# Arabidopsis thaliana SAE2 – SUMO-activating enzyme subunit 2 [Q9SJT1]

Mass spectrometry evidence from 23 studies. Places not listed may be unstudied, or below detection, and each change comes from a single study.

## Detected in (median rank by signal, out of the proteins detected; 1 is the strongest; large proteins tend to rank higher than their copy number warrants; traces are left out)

cell suspension culture	rank 1500 of 4800 (1 study)
cultured cells	rank 1400 of 3500 (3 studies, 1100 to 2800)
seed	rank 2700 of 7800 (1 study)
mature pollen	rank 1900 of 3700 (1 study)
seedling	rank 2700 of 5800 (7 studies, 1700 to 4400)
root	rank 3000 of 7100 (4 studies, 2000 to 3500)
shoot	rank 2800 of 6100 (2 studies, 2000 to 3600)
whole plant	rank 3200 of 4900 (3 studies, 2300 to 6400)

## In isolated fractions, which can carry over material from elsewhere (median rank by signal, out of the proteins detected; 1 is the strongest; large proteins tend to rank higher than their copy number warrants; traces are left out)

cell suspension culture, soluble fraction	rank 1100 of 6000 (1 study)

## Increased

Arabidopsis thaliana Col-0 plants; nitrogen starvation vs control with nitrogen: 1.5× (n=4)
Arabidopsis thaliana plants; nitrogen starvation vs control with nitrogen, in atg7 knockout: 1.5× (n=4)

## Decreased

seeds of Arabidopsis thaliana accession Cvi-0; imbibed (48 h) vs after-ripened seeds, monosomal fraction: 2.3× (n=3)

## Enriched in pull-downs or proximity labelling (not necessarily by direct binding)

anti-GFP pull-downs from Arabidopsis thaliana root cultures expressing SCE1-mVenus; SCE1-mVenus pull-down vs VAM3-mVenus and SHR-mVenus negative-control pull-downs: quantified only in SCE1 control (n=3)

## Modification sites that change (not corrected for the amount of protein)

K11 ubiquitination (K-ε-GG) (Q9SJT1): 10-day-old Arabidopsis thaliana seedlings; dexamethasone (10 µM, 6 h, VND7 induction) vs mock, in VND7-VP16-GR line: quantified only in VND7 mock (n=4)